== ARFGAP1, ADP-ribosylation factor GTPase-activating protein 1 in Bos taurus ==

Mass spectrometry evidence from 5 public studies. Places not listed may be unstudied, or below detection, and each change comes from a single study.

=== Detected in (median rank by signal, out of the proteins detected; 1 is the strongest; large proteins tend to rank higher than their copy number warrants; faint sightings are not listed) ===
* myoblasts | no. 1200 of 4800 (1 study)
* anterior pituitary | no. 2400 of 3800 (1 study)
* testis | no. 2600 of 4400 (1 study)
* kidney | no. 3200 of 5200 (1 study)
* granulosa cells | no. 2800 of 4100 (1 study)